## KEU (SNARE-interacting protein KEULE), Arabidopsis thaliana [Q9C5X3]

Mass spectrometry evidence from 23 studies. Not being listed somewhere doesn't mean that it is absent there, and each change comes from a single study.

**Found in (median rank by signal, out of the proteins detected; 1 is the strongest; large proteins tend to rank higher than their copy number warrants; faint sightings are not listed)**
- root: no. 1500 of 6600 (5 studies, 780 to 3000)
- leaf: no. 2300 of 4300 (1 study)
- seedling: no. 2800 of 5400 (9 studies, middle half 2500 to 3300)
- cell suspension culture: no. 2900 of 4800 (1 study)
- shoot: no. 3300 of 6100 (2 studies, 3200 to 3300)
- whole plant: no. 4000 of 8500 (2 studies, 3800 to 4300)
- seed: no. 3900 of 7800 (1 study)

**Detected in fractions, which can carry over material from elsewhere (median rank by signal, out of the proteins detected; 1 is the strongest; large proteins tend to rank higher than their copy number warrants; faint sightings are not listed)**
- cultured cells, clathrin-coated vesicles: no. 290 of 3400 (1 study)
- seed, polysomes: no. 1800 of 6400 (1 study)

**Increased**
- pNHP1 line vs wild type — leaves of 28-day-old Arabidopsis thaliana plants — 2.5x (n=3)
- pNHP2 line vs wild type — leaves of 28-day-old Arabidopsis thaliana plants — 2.4x (n=3)
- var1-1 mutant vs wild type, under cold stress at 12 °C — whole Arabidopsis thaliana plants — 6.8x (n=3)
- proUBQ10::sfGFP-MfnG (OMY-producing) vs wild type — shoots of 14-day-old Arabidopsis thaliana seedlings grown on MS Gelzan plates — 1.9x (n=3)

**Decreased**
- Cvi-0 vs Col-0, imbibed seeds, monosomal fraction — seeds of Arabidopsis thaliana accession Cvi-0 vs seeds of Arabidopsis thaliana accession Col-0 — 2.8x (n=3)
- Cvi-0 vs Col-0, imbibed seeds, polysomal fraction — seeds of Arabidopsis thaliana accession Cvi-0 vs seeds of Arabidopsis thaliana accession Col-0 — 2x (n=3)
- nitrogen starvation vs control with nitrogen — Arabidopsis thaliana Col-0 plants — 3x (n=4)
- nitrogen starvation vs control with nitrogen, in atg5 knockout — Arabidopsis thaliana plants — 2.4x (n=4)
- nitrogen starvation vs control with nitrogen, in atg7 knockout — Arabidopsis thaliana plants — 3.9x (n=4)
- nitrogen starvation vs control with nitrogen, in atg8 nine-gene mutant — Arabidopsis thaliana plants — 2x (n=4)

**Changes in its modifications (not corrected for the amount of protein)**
- T575 phosphorylation (Q9C5X3): phosphate vs phosphate-starved — Arabidopsis thaliana suspension cell cultures — quantified only in starved (n=4)